== Protein content of uninduced human HEK-293 cells carrying an inducible GFP-TDP-43 transgene lacking both oligomerization and RNA binding (1 to 493 of 5426) ==

This HEK-293 line holds one doxycycline-inducible copy of GFP-tagged TDP-43 carrying two sets of mutations. One set disrupts the protein's oligomerization and the other disrupts RNA binding by its RNA-recognition motifs. Cells were cultured without doxycycline, leaving the transgene silent, and whole-cell digests were measured by label-free mass spectrometry.

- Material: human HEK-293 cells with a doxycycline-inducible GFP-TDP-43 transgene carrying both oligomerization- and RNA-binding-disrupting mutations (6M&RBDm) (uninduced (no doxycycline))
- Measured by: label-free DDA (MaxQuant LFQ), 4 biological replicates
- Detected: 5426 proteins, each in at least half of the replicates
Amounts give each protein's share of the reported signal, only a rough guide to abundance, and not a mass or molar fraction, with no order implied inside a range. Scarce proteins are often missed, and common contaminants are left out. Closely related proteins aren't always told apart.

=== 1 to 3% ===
gene,accession,protein name
ACTG1,P63261,"Actin, cytoplasmic 2"
ENO1,P06733,Alpha-enolase
HSP90AB1,P08238,Heat shock protein HSP 90-beta
HSPA1B/HSPA1A,P0DMV9,Heat shock 70 kDa protein 1B
HSPA8,P11142,Heat shock cognate 71 kDa protein
VIM,P08670,Vimentin

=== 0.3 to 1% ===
gene,accession,protein
ACTN4,O43707,Alpha-actinin-4
ALDOA,P04075,Fructose-bisphosphate aldolase A
ATP5F1B,P06576,"ATP synthase F(1) complex subunit beta, mitochondrial"
CKB,P12277,Creatine kinase B-type
EEF1A1/EEF1A1P5,P68104,Elongation factor 1-alpha 1
EEF2,P13639,Elongation factor 2
FASN,P49327,Fatty acid synthase
FLNA,P21333,Filamin-A
GAPDH,P04406,Glyceraldehyde-3-phosphate dehydrogenase
GPI,P06744,Glucose-6-phosphate isomerase
H1-4,P10412,Histone H1.4
H2AC14/H2AC12/H2AJ/…,Q99878,Histone H2A type 1-J
H2BC9/H2BC18,Q93079,Histone H2B type 1-H
H3C15/H3-3A/H3C1/…,Q71DI3,Histone H3.2
H4C1,P62805,Histone H4
HNRNPA1,P09651,Heterogeneous nuclear ribonucleoprotein A1
HNRNPA2B1,P22626,Heterogeneous nuclear ribonucleoproteins A2/B1
HNRNPK,P61978,Heterogeneous nuclear ribonucleoprotein K
HNRNPU,Q00839,Heterogeneous nuclear ribonucleoprotein U
HSP90AA1,P07900,Heat shock protein HSP 90-alpha
HSP90B1,P14625,Endoplasmin
HSPA9,P38646,"Stress-70 protein, mitochondrial"
HSPD1,P10809,"60 kDa heat shock protein, mitochondrial"
LDHA,P00338,L-lactate dehydrogenase A chain
LDHB,P07195,L-lactate dehydrogenase B chain
LMNB1,P20700,Lamin-B1
MYH9,P35579,Myosin-9
NCL,P19338,Nucleolin
NME2/NME2P1,P22392,Nucleoside diphosphate kinase B
NPM1,P06748,Nucleophosmin
PARP1,P09874,Poly [ADP-ribose] polymerase 1
PKM,P14618,Pyruvate kinase PKM
PPIA,P62937,Peptidyl-prolyl cis-trans isomerase A
PRDX1,Q06830,Peroxiredoxin-1
RPLP2,P05387,Large ribosomal subunit protein P2
RPS27A/UBA52/UBB/…,P62979,Ubiquitin-ribosomal protein eS31 fusion protein
TPI1,P60174,Triosephosphate isomerase
TUBA1B,P68363,Tubulin alpha-1B chain
TUBB,P07437,Tubulin beta chain
TUBB4B,P68371,Tubulin beta-4B chain
UBA1,P22314,Ubiquitin-like modifier-activating enzyme 1
YWHAE,P62258,14-3-3 protein epsilon

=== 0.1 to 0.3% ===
gene,protein id,name
ACLY,P53396,ATP-citrate synthase
ADNP,Q9H2P0,Activity-dependent neuroprotector homeobox protein
AHCY,P23526,Adenosylhomocysteinase
ANP32A,P39687,Acidic leucine-rich nuclear phosphoprotein 32 family member A
ATIC,P31939,Bifunctional purine biosynthesis protein ATIC
ATP1A1,P05023,Sodium/potassium-transporting ATPase subunit alpha-1
ATP5F1A,P25705,"ATP synthase F(1) complex subunit alpha, mitochondrial"
C1QBP,Q07021,"Complement component 1 Q subcomponent-binding protein, mitochondrial"
CALR,P27797,Calreticulin
CAND1,Q86VP6,Cullin-associated NEDD8-dissociated protein 1
CANX,P27824,Calnexin
CCT2,P78371,T-complex protein 1 subunit beta
CCT3,P49368,T-complex protein 1 subunit gamma
CCT4,P50991,T-complex protein 1 subunit delta
CCT5,P48643,T-complex protein 1 subunit epsilon
CCT6A,P40227,T-complex protein 1 subunit zeta
CCT7,Q99832,T-complex protein 1 subunit eta
CCT8,P50990,T-complex protein 1 subunit theta
CFL1,P23528,Cofilin-1
CLTC,Q00610,Clathrin heavy chain 1
CS,O75390,"Citrate synthase, mitochondrial"
CSE1L,P55060,Exportin-2
DDX17,Q92841,Probable ATP-dependent RNA helicase DDX17
DDX21,Q9NR30,Nucleolar RNA helicase 2
DDX39B,Q13838,Spliceosome RNA helicase DDX39B
DDX5,P17844,Probable ATP-dependent RNA helicase DDX5
DHX9,Q08211,ATP-dependent RNA helicase A
DPYSL5,Q9BPU6,Dihydropyrimidinase-related protein 5
DYNC1H1,Q14204,Cytoplasmic dynein 1 heavy chain 1
EEF1B2,P24534,Elongation factor 1-beta
EEF1D,P29692,Elongation factor 1-delta
EEF1G,P26641,Elongation factor 1-gamma
EIF3A,Q14152,Eukaryotic translation initiation factor 3 subunit A
EIF4A1,P60842,Eukaryotic initiation factor 4A-I
EIF4G1,Q04637,Eukaryotic translation initiation factor 4 gamma 1
EIF5A/EIF5AL1/EIF5A2,P63241,Eukaryotic translation initiation factor 5A-1
EPRS1,P07814,Bifunctional glutamate/proline--tRNA ligase
FKBP4,Q02790,Peptidyl-prolyl cis-trans isomerase FKBP4
FLNB,O75369,Filamin-B
G3BP1,Q13283,Ras GTPase-activating protein-binding protein 1
GDI2,P50395,Rab GDP dissociation inhibitor beta
GLO1,Q04760,Lactoylglutathione lyase
H2BC17,P23527,Histone H2B type 1-O
HNRNPA3,P51991,Heterogeneous nuclear ribonucleoprotein A3
HNRNPC,P07910,Heterogeneous nuclear ribonucleoproteins C1/C2
HNRNPD,Q14103,Heterogeneous nuclear ribonucleoprotein D0
HNRNPDL,O14979,Heterogeneous nuclear ribonucleoprotein D-like
HNRNPF,P52597,Heterogeneous nuclear ribonucleoprotein F
HNRNPH1,P31943,Heterogeneous nuclear ribonucleoprotein H
HNRNPL,P14866,Heterogeneous nuclear ribonucleoprotein L
HNRNPM,P52272,Heterogeneous nuclear ribonucleoprotein M
HNRNPR,O43390,Heterogeneous nuclear ribonucleoprotein R
HSPA4,P34932,Heat shock 70 kDa protein 4
HSPA5,P11021,Endoplasmic reticulum chaperone BiP
HSPE1,P61604,"10 kDa heat shock protein, mitochondrial"
IGF2BP1,Q9NZI8,Insulin-like growth factor 2 mRNA-binding protein 1
ILF3,Q12906,Interleukin enhancer-binding factor 3
KHSRP,Q92945,Far upstream element-binding protein 2
KPNA2,P52292,Importin subunit alpha-1
KPNB1,Q14974,Importin subunit beta-1
KRT8,P05787,"Keratin, type II cytoskeletal 8"
LMNA,P02545,Prelamin-A/C
LRPPRC,P42704,"Leucine-rich PPR motif-containing protein, mitochondrial"
LRRC59,Q96AG4,Leucine-rich repeat-containing protein 59
MACROH2A1,O75367,Core histone macro-H2A.1
MATR3,P43243,Matrin-3
MDH2,P40926,"Malate dehydrogenase, mitochondrial"
MKI67,P46013,Proliferation marker protein Ki-67
MTHFD1,P11586,"C-1-tetrahydrofolate synthase, cytoplasmic"
MYH10,P35580,Myosin-10
NAP1L1,P55209,Nucleosome assembly protein 1-like 1
NASP,P49321,Nuclear autoantigenic sperm protein
NME1,P15531,Nucleoside diphosphate kinase A
NONO,Q15233,Non-POU domain-containing octamer-binding protein
P4HB,P07237,Protein disulfide-isomerase
PA2G4,Q9UQ80,Proliferation-associated protein 2G4
PABPC1,P11940,Polyadenylate-binding protein 1
PCBP1,Q15365,Poly(rC)-binding protein 1
PCBP2,Q15366,Poly(rC)-binding protein 2
PCNA,P12004,Proliferating cell nuclear antigen
PDIA3,P30101,Protein disulfide-isomerase A3
PDIA4,P13667,Protein disulfide-isomerase A4
PDIA6,Q15084,Protein disulfide-isomerase A6
PEBP1,P30086,Phosphatidylethanolamine-binding protein 1
PFN1,P07737,Profilin-1
PGAM1,P18669,Phosphoglycerate mutase 1
PGK1,P00558,Phosphoglycerate kinase 1
PHB1,P35232,Prohibitin 1
PHGDH,O43175,D-3-phosphoglycerate dehydrogenase
PLS3,P13797,Plastin-3
PPA1,Q15181,Inorganic pyrophosphatase
PPP2R1A,P30153,Serine/threonine-protein phosphatase 2A 65 kDa regulatory subunit A alpha isoform
PRDX3,P30048,"Thioredoxin-dependent peroxide reductase, mitochondrial"
PRDX4,Q13162,Peroxiredoxin-4
PRDX6,P30041,Peroxiredoxin-6
PRKDC,P78527,DNA-dependent protein kinase catalytic subunit
PRPF8,Q6P2Q9,Pre-mRNA-processing-splicing factor 8
PTGES3,Q15185,Prostaglandin E synthase 3
RACK1,P63244,Small ribosomal subunit protein RACK1
RAN,P62826,GTP-binding nuclear protein Ran
RANBP1,P43487,Ran-specific GTPase-activating protein
RBBP4,Q09028,Histone-binding protein RBBP4
RBBP7,Q16576,Histone-binding protein RBBP7
RPL10A,P62906,Large ribosomal subunit protein uL1
RPL12,P30050,Large ribosomal subunit protein uL11
RPL17,P18621,Large ribosomal subunit protein uL22
RPL23,P62829,Large ribosomal subunit protein uL14
RPL23A,P62750,Large ribosomal subunit protein uL23
RPL3,P39023,Large ribosomal subunit protein uL3
RPL31,P62899,Large ribosomal subunit protein eL31
RPL4,P36578,Large ribosomal subunit protein uL4
RPL5,P46777,Large ribosomal subunit protein uL18
RPL6,Q02878,Large ribosomal subunit protein eL6
RPL7,P18124,Large ribosomal subunit protein uL30
RPL7A,P62424,Large ribosomal subunit protein eL8
RPLP0/RPLP0P6,P05388,Large ribosomal subunit protein uL10
RPS12,P25398,Small ribosomal subunit protein eS12
RPS17,P08708,Small ribosomal subunit protein eS17
RPS19,P39019,Small ribosomal subunit protein eS19
RPS2,P15880,Small ribosomal subunit protein uS5
RPS25,P62851,Small ribosomal subunit protein eS25
RPS3A,P61247,Small ribosomal subunit protein eS1
RPS4X/RPS4Y2,P62701,"Small ribosomal subunit protein eS4, X isoform"
RPS8,P62241,Small ribosomal subunit protein eS8
RPSA,P08865,Small ribosomal subunit protein uS2
SET/SETSIP,Q01105,Protein SET
SFPQ,P23246,"Splicing factor, proline- and glutamine-rich"
SHMT2,P34897,"Serine hydroxymethyltransferase, mitochondrial"
SLC25A5,P05141,ADP/ATP translocase 2
SOD1,P00441,Superoxide dismutase [Cu-Zn]
SPTAN1,Q13813,"Spectrin alpha chain, non-erythrocytic 1"
SPTBN1,Q01082,"Spectrin beta chain, non-erythrocytic 1"
SSB,P05455,Lupus La protein
SSBP1,Q04837,"Single-stranded DNA-binding protein, mitochondrial"
STIP1,P31948,Stress-induced-phosphoprotein 1
SYNCRIP,O60506,Heterogeneous nuclear ribonucleoprotein Q
TAGLN2,P37802,Transgelin-2
TCP1,P17987,T-complex protein 1 subunit alpha
TKT,P29401,Transketolase
TMPO,P42166,"Lamina-associated polypeptide 2, isoform alpha"
TRIM28,Q13263,Transcription intermediary factor 1-beta
TUFM,P49411,"Elongation factor Tu, mitochondrial"
UCHL1,P09936,Ubiquitin carboxyl-terminal hydrolase isozyme L1
VCL,P18206,Vinculin
VCP,P55072,Transitional endoplasmic reticulum ATPase
XRCC5,P13010,X-ray repair cross-complementing protein 5
XRCC6,P12956,X-ray repair cross-complementing protein 6
YBX1,P67809,Y-box-binding protein 1
YWHAB,P31946,14-3-3 protein beta/alpha
YWHAQ,P27348,14-3-3 protein theta
YWHAZ,P63104,14-3-3 protein zeta/delta

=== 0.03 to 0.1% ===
gene,accession,description
AARS1,P49588,"Alanine--tRNA ligase, cytoplasmic"
ABCE1,P61221,ATP-binding cassette sub-family E member 1
ACAT1,P24752,"Acetyl-CoA acetyltransferase, mitochondrial"
ACO2,Q99798,"Aconitate hydratase, mitochondrial"
ACTA1/ACTC1/ACTG2/…,P68133,"Actin, alpha skeletal muscle"
ACTR3,P61158,Actin-related protein 3
ADAR,P55265,Double-stranded RNA-specific adenosine deaminase
ADSS2,P30520,Adenylosuccinate synthetase isozyme 2
AHNAK,Q09666,Neuroblast differentiation-associated protein AHNAK
AIFM1,O95831,"Apoptosis-inducing factor 1, mitochondrial"
AIMP1,Q12904,Aminoacyl tRNA synthase complex-interacting multifunctional protein 1
AK2,P54819,"Adenylate kinase 2, mitochondrial"
AKAP12,Q02952,A-kinase anchor protein 12
ALDH18A1,P54886,Delta-1-pyrroline-5-carboxylate synthase
ALYREF,Q86V81,THO complex subunit 4
ANP32B,Q92688,Acidic leucine-rich nuclear phosphoprotein 32 family member B
ANXA2/ANXA2P2,P07355,Annexin A2
ANXA5,P08758,Annexin A5
ANXA6,P08133,Annexin A6
APEX1,P27695,DNA repair nuclease/redox regulator APEX1
ARHGDIA,P52565,Rho GDP-dissociation inhibitor 1
ASNS,P08243,Asparagine synthetase [glutamine-hydrolyzing]
ATP2A2,P16615,Sarcoplasmic/endoplasmic reticulum calcium ATPase 2
ATP5PD,O75947,"ATP synthase peripheral stalk subunit d, mitochondrial"
BCAP31,P51572,B-cell receptor-associated protein 31
BCCIP,Q9P287,BRCA2 and CDKN1A-interacting protein
BCLAF1,Q9NYF8,Bcl-2-associated transcription factor 1
BTF3,P20290,Transcription factor BTF3
CAD,P27708,Multifunctional protein CAD
CALM3/CALM2/CALM1,P0DP25,Calmodulin-3
CALU,O43852,Calumenin
CAP1,Q01518,Adenylyl cyclase-associated protein 1
CAPRIN1,Q14444,Caprin-1
CAPZA1,P52907,F-actin-capping protein subunit alpha-1
CAPZB,P47756,F-actin-capping protein subunit beta
CBR1,P16152,Carbonyl reductase [NADPH] 1
CBX3,Q13185,Chromobox protein homolog 3
CDC5L,Q99459,Cell division cycle 5-like protein
CDK1,P06493,Cyclin-dependent kinase 1
CHD4,Q14839,Chromodomain-helicase-DNA-binding protein 4
CKAP4,Q07065,Cytoskeleton-associated protein 4
CKAP5,Q14008,Cytoskeleton-associated protein 5
CLIC1,O00299,Chloride intracellular channel protein 1
CNBP,P62633,CCHC-type zinc finger nucleic acid binding protein
COPA,P53621,Coatomer subunit alpha
COX4I1,P13073,"Cytochrome c oxidase subunit 4 isoform 1, mitochondrial"
COX5A,P20674,"Cytochrome c oxidase subunit 5A, mitochondrial"
COX5B,P10606,"Cytochrome c oxidase subunit 5B, mitochondrial"
CSDE1,O75534,Cold shock domain-containing protein E1
CSTB,P04080,Cystatin-B
CTPS1,P17812,CTP synthase 1
CTTN,Q14247,Src substrate cortactin
DARS1,P14868,"Aspartate--tRNA ligase, cytoplasmic"
DCTN2,Q13561,Dynactin subunit 2
DDB1,Q16531,DNA damage-binding protein 1
DDX1,Q92499,ATP-dependent RNA helicase DDX1
DDX3X,O00571,ATP-dependent RNA helicase DDX3X
DDX46,Q7L014,Probable ATP-dependent RNA helicase DDX46
DLD,P09622,"Dihydrolipoyl dehydrogenase, mitochondrial"
DNAJA1,P31689,DnaJ homolog subfamily A member 1
DNAJC7,Q99615,DnaJ homolog subfamily C member 7
DSP,P15924,Desmoplakin
DUT,P33316,"Deoxyuridine 5'-triphosphate nucleotidohydrolase, mitochondrial"
EFTUD2,Q15029,116 kDa U5 small nuclear ribonucleoprotein component
eGFP_TDP_43_WT,eGFP_TDP_43_WT,
EIF1/EIF1B,P41567,Eukaryotic translation initiation factor 1
EIF1AX/EIF1AY,P47813,"Eukaryotic translation initiation factor 1A, X-chromosomal"
EIF2S1,P05198,Eukaryotic translation initiation factor 2 subunit 1
EIF2S2,P20042,Eukaryotic translation initiation factor 2 subunit 2
EIF2S3/EIF2S3B,P41091,Eukaryotic translation initiation factor 2 subunit 3
EIF3B,P55884,Eukaryotic translation initiation factor 3 subunit B
EIF3C/EIF3CL,Q99613,Eukaryotic translation initiation factor 3 subunit C
EIF3G,O75821,Eukaryotic translation initiation factor 3 subunit G
EIF3I,Q13347,Eukaryotic translation initiation factor 3 subunit I
EIF3L,Q9Y262,Eukaryotic translation initiation factor 3 subunit L
ENO2,P09104,Gamma-enolase
EPB41L2,O43491,Band 4.1-like protein 2
ERH,P84090,Enhancer of rudimentary homolog
ETFA,P13804,"Electron transfer flavoprotein subunit alpha, mitochondrial"
EZR,P15311,Ezrin
FARSB,Q9NSD9,Phenylalanine--tRNA ligase beta subunit
FBL,P22087,rRNA 2'-O-methyltransferase fibrillarin
FEN1,P39748,Flap endonuclease 1
FKBP3,Q00688,Peptidyl-prolyl cis-trans isomerase FKBP3
FUBP1,Q96AE4,Far upstream element-binding protein 1
FUS,P35637,RNA-binding protein FUS
GANAB,Q14697,Neutral alpha-glucosidase AB
GART,P22102,Trifunctional purine biosynthetic protein adenosine-3
GATD3,P0DPI2,"Glutamine amidotransferase-like class 1 domain-containing protein 3, mitochondrial"
GCN1,Q92616,Stalled ribosome sensor GCN1
GLRX3,O76003,Glutaredoxin-3
GLUD1/GLUD2,P00367,"Glutamate dehydrogenase 1, mitochondrial"
GMPS,P49915,GMP synthase [glutamine-hydrolyzing]
GOT1,P17174,"Aspartate aminotransferase, cytoplasmic"
GOT2,P00505,"Aspartate aminotransferase, mitochondrial"
GSTO1,P78417,Glutathione S-transferase omega-1
H2AZ2/H2AZ1,Q71UI9,Histone H2A.V
HDGF,P51858,Hepatoma-derived growth factor
HDLBP,Q00341,Vigilin
HINT1,P49773,Adenosine 5'-monophosphoramidase HINT1
HMGB1/HMGB1P1,P09429,High mobility group protein B1
HNRNPA0,Q13151,Heterogeneous nuclear ribonucleoprotein A0
HNRNPAB,Q99729,Heterogeneous nuclear ribonucleoprotein A/B
HPRT1,P00492,Hypoxanthine-guanine phosphoribosyltransferase
HSPA6/HSPA7,P17066,Heat shock 70 kDa protein 6
HSPH1,Q92598,Heat shock protein 105 kDa
IARS1,P41252,"Isoleucine--tRNA ligase, cytoplasmic"
ILF2,Q12905,Interleukin enhancer-binding factor 2
IMMT,Q16891,MICOS complex subunit MIC60
IMPDH2,P12268,Inosine-5'-monophosphate dehydrogenase 2
IPO4,Q8TEX9,Importin-4
IPO5,O00410,Importin-5
IQGAP1,P46940,Ras GTPase-activating-like protein IQGAP1
IRS4,O14654,Insulin receptor substrate 4
KHDRBS1,Q07666,"KH domain-containing, RNA-binding, signal transduction-associated protein 1"
KIF5B,P33176,Kinesin-1 heavy chain
KRT18,P05783,"Keratin, type I cytoskeletal 18"
KRT19,P08727,"Keratin, type I cytoskeletal 19"
KTN1,Q86UP2,Kinectin
LARP1,Q6PKG0,La-related protein 1
LARS1,Q9P2J5,"Leucine--tRNA ligase, cytoplasmic"
LTA4H,P09960,Leukotriene A-4 hydrolase
LUC7L2,Q9Y383,Putative RNA-binding protein Luc7-like 2
MAP1B,P46821,Microtubule-associated protein 1B
MAP4,P27816,Microtubule-associated protein 4
MAPRE1,Q15691,Microtubule-associated protein RP/EB family member 1
MARCKS,P29966,Myristoylated alanine-rich C-kinase substrate
MARS1,P56192,"Methionine--tRNA ligase, cytoplasmic"
MAT2A,P31153,S-adenosylmethionine synthase isoform type-2
MCM3,P25205,DNA replication licensing factor MCM3
MCM4,P33991,DNA replication licensing factor MCM4
MCM5,P33992,DNA replication licensing factor MCM5
MCM7,P33993,DNA replication licensing factor MCM7
MDH1,P40925,"Malate dehydrogenase, cytoplasmic"
MIF,P14174,Macrophage migration inhibitory factor
MYBBP1A,Q9BQG0,Myb-binding protein 1A
MYL6,P60660,Myosin light polypeptide 6
NACA,Q13765,Nascent polypeptide-associated complex subunit alpha
NAMPT,P43490,Nicotinamide phosphoribosyltransferase
NAXE,Q8NCW5,NAD(P)H-hydrate epimerase
NOLC1,Q14978,Nucleolar and coiled-body phosphoprotein 1
NOP2,P46087,28S rRNA (cytosine(4447)-C(5))-methyltransferase
NOP56,O00567,Nucleolar protein 56
NOP58,Q9Y2X3,Nucleolar protein 58
NPEPPS,P55786,Puromycin-sensitive aminopeptidase
NSUN2,Q08J23,RNA cytosine C(5)-methyltransferase NSUN2
NUCKS1,Q9H1E3,Nuclear ubiquitous casein and cyclin-dependent kinase substrate 1
NUDC,Q9Y266,Nuclear migration protein nudC
NUMA1,Q14980,Nuclear mitotic apparatus protein 1
NUTF2,P61970,Nuclear transport factor 2
OAT,P04181,"Ornithine aminotransferase, mitochondrial"
OLA1,Q9NTK5,Obg-like ATPase 1
PABPC4,Q13310,Polyadenylate-binding protein 4
PAICS,P22234,Bifunctional phosphoribosylaminoimidazole carboxylase/phosphoribosylaminoimidazole succinocarboxamide synthetase
PARK7,Q99497,Parkinson disease protein 7
PCMT1,P22061,Protein-L-isoaspartate(D-aspartate) O-methyltransferase
PDCD5,O14737,Programmed cell death protein 5
PDCD6IP,Q8WUM4,Programmed cell death 6-interacting protein
PDHB,P11177,"Pyruvate dehydrogenase E1 component subunit beta, mitochondrial"
PFAS,O15067,Phosphoribosylformylglycinamidine synthase
PFKP,Q01813,"ATP-dependent 6-phosphofructokinase, platelet type"
PGD,P52209,"6-phosphogluconate dehydrogenase, decarboxylating"
PGRMC1,O00264,Membrane-associated progesterone receptor component 1
PHB2,Q99623,Prohibitin-2
PPIB,P23284,Peptidyl-prolyl cis-trans isomerase B
PRDX2,P32119,Peroxiredoxin-2
PRKCSH,P14314,Glucosidase 2 subunit beta
PRMT5,O14744,Protein arginine N-methyltransferase 5
PRPF19,Q9UMS4,Pre-mRNA-processing factor 19
PRRC2C,Q9Y520,Protein PRRC2C
PSMA1,P25786,Proteasome subunit alpha type-1
PSMA5,P28066,Proteasome subunit alpha type-5
PSMA7,O14818,Proteasome subunit alpha type-7
PSMC1,P62191,26S proteasome regulatory subunit 4
PSMC2,P35998,26S proteasome regulatory subunit 7
PSMC3,P17980,26S proteasome regulatory subunit 6A
PSMC4,P43686,26S proteasome regulatory subunit 6B
PSMC5,P62195,26S proteasome regulatory subunit 8
PSMC6,P62333,26S proteasome regulatory subunit 10B
PSMD1,Q99460,26S proteasome non-ATPase regulatory subunit 1
PSMD11,O00231,26S proteasome non-ATPase regulatory subunit 11
PSMD2,Q13200,26S proteasome non-ATPase regulatory subunit 2
PSME1,Q06323,Proteasome activator complex subunit 1
PSME3,P61289,Proteasome activator complex subunit 3
PTBP1,P26599,Polypyrimidine tract-binding protein 1
QARS1,P47897,Glutamine--tRNA ligase
RANBP2,P49792,E3 SUMO-protein ligase RanBP2
RANGAP1,P46060,Ran GTPase-activating protein 1
RARS1,P54136,"Arginine--tRNA ligase, cytoplasmic"
RBM8A,Q9Y5S9,RNA-binding protein 8A
RBMX,P38159,"RNA-binding motif protein, X chromosome"
RCN1,Q15293,Reticulocalbin-1
RNH1,P13489,Ribonuclease inhibitor
RPL10,P27635,Large ribosomal subunit protein uL16
RPL11,P62913,Large ribosomal subunit protein uL5
RPL13,P26373,Large ribosomal subunit protein eL13
RPL13A/RPL13AP3,P40429,Large ribosomal subunit protein uL13
RPL15,P61313,Large ribosomal subunit protein eL15
RPL18,Q07020,Large ribosomal subunit protein eL18
RPL19,P84098,Large ribosomal subunit protein eL19
RPL21,P46778,Large ribosomal subunit protein eL21
RPL24,P83731,Large ribosomal subunit protein eL24
RPL26,P61254,Large ribosomal subunit protein uL24
RPL27,P61353,Large ribosomal subunit protein eL27
RPL27A,P46776,Large ribosomal subunit protein uL15
RPL28,P46779,Large ribosomal subunit protein eL28
RPL29,P47914,Large ribosomal subunit protein eL29
RPL34,P49207,Large ribosomal subunit protein eL34
RPL8,P62917,Large ribosomal subunit protein uL2
RPL9,P32969,Large ribosomal subunit protein uL6
RPLP1,P05386,Large ribosomal subunit protein P1
RPN1,P04843,Dolichyl-diphosphooligosaccharide--protein glycosyltransferase subunit 1
RPS11,P62280,Small ribosomal subunit protein uS17
RPS13,P62277,Small ribosomal subunit protein uS15
RPS14,P62263,Small ribosomal subunit protein uS11
RPS16,P62249,Small ribosomal subunit protein uS9
RPS18,P62269,Small ribosomal subunit protein uS13
RPS20,P60866,Small ribosomal subunit protein uS10
RPS21,P63220,Small ribosomal subunit protein eS21
RPS27,P42677,Small ribosomal subunit protein eS27
RPS3,P23396,Small ribosomal subunit protein uS3
RPS5,P46782,Small ribosomal subunit protein uS7
RPS6,P62753,Small ribosomal subunit protein eS6
RPS7,P62081,Small ribosomal subunit protein eS7
RPS9,P46781,Small ribosomal subunit protein uS4
RSL1D1,O76021,Ribosomal L1 domain-containing protein 1
RTCB,Q9Y3I0,RNA-splicing ligase RtcB homolog
RUVBL1,Q9Y265,RuvB-like 1
RUVBL2,Q9Y230,RuvB-like 2
SAFB,Q15424,Scaffold attachment factor B1
SARNP,P82979,SAP domain-containing ribonucleoprotein
SERBP1,Q8NC51,SERPINE1 mRNA-binding protein 1
SF3A1,Q15459,Splicing factor 3A subunit 1
SF3A3,Q12874,Splicing factor 3A subunit 3
SF3B1,O75533,Splicing factor 3B subunit 1
SF3B2,Q13435,Splicing factor 3B subunit 2
SF3B3,Q15393,Splicing factor 3B subunit 3
SFN,P31947,14-3-3 protein sigma
SFXN1,Q9H9B4,Sideroflexin-1
SMC1A,Q14683,Structural maintenance of chromosomes protein 1A
SMC2,O95347,Structural maintenance of chromosomes protein 2
SMC3,Q9UQE7,Structural maintenance of chromosomes protein 3
SMC4,Q9NTJ3,Structural maintenance of chromosomes protein 4
SND1,Q7KZF4,Staphylococcal nuclease domain-containing protein 1
SNRNP200,O75643,U5 small nuclear ribonucleoprotein 200 kDa helicase
SNRNP70,P08621,U1 small nuclear ribonucleoprotein 70 kDa
SNU13,P55769,NHP2-like protein 1
SON,P18583,Protein SON
SRRM2,Q9UQ35,Serine/arginine repetitive matrix protein 2
SRRT,Q9BXP5,Serrate RNA effector molecule homolog
SRSF1,Q07955,Serine/arginine-rich splicing factor 1
SRSF2,Q01130,Serine/arginine-rich splicing factor 2
SRSF3,P84103,Serine/arginine-rich splicing factor 3
SRSF6,Q13247,Serine/arginine-rich splicing factor 6
SRSF7,Q16629,Serine/arginine-rich splicing factor 7
SRSF9,Q13242,Serine/arginine-rich splicing factor 9
SSRP1,Q08945,FACT complex subunit SSRP1
ST13/ST13P4/ST13P5,P50502,Hsc70-interacting protein
STMN1,P16949,Stathmin
STOML2,Q9UJZ1,"Stomatin-like protein 2, mitochondrial"
STRAP,Q9Y3F4,Serine-threonine kinase receptor-associated protein
SUB1,P53999,Activated RNA polymerase II transcriptional coactivator p15
SUMO2,P61956,Small ubiquitin-related modifier 2
SUPT16H,Q9Y5B9,FACT complex subunit SPT16
TAF15,Q92804,TATA-binding protein-associated factor 2N
TALDO1,P37837,Transaldolase
TARS1,P26639,"Threonine--tRNA ligase 1, cytoplasmic"
TBCA,O75347,Tubulin-specific chaperone A
TBCB,Q99426,Tubulin-folding cofactor B
TCOF1,Q13428,Treacle protein
TetR,TetR,
TLN1,Q9Y490,Talin-1
TNPO1,Q92973,Transportin-1
TOP1,P11387,DNA topoisomerase 1
TOP2A,P11388,DNA topoisomerase 2-alpha
TPM4,P67936,Tropomyosin alpha-4 chain
TPR,P12270,Nucleoprotein TPR
TRAP1,Q12931,"Heat shock protein 75 kDa, mitochondrial"
TUBB2B,Q9BVA1,Tubulin beta-2B chain
TUBB8,Q3ZCM7,Tubulin beta-8 chain
TXN,P10599,Thioredoxin
TXNDC5,Q8NBS9,Thioredoxin domain-containing protein 5
U2AF1,Q01081,Splicing factor U2AF 35 kDa subunit
U2AF2,P26368,Splicing factor U2AF 65 kDa subunit
UBA2,Q9UBT2,SUMO-activating enzyme subunit 2
UBAP2L,Q14157,Ubiquitin-associated protein 2-like
UBE2M,P61081,NEDD8-conjugating enzyme Ubc12
UBE2N/UBE2NL,P61088,Ubiquitin-conjugating enzyme E2 N
UQCRC1,P31930,"Cytochrome b-c1 complex subunit 1, mitochondrial"
VARS1,P26640,Valine--tRNA ligase
VDAC1,P21796,Non-selective voltage-gated ion channel VDAC1
VDAC2,P45880,Non-selective voltage-gated ion channel VDAC2
XPO1,O14980,Exportin-1
YARS1,P54577,"Tyrosine--tRNA ligase, cytoplasmic"

The top ranks are held by cytoskeletal proteins, chaperones, glycolytic enzymes, histones and abundant hnRNPs, a profile typical of a proliferating human cell line.